Phosphatase/hydrolase (CD630_09870) in Clostridioides difficile

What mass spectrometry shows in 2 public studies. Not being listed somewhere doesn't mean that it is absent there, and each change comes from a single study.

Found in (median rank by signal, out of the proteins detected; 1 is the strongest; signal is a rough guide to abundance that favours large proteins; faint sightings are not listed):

- cultured cells | rank 830 of 1600 (1 study)
- cultured cells (Clostridioides difficile with Agathobacter rectalis) | rank 1200 of 1700 (1 study)

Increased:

- co-culture with Agathobacter rectalis vs mono-culture — Clostridioides difficile 630 grown anaerobically in mGAM medium — 2.4× (n=4)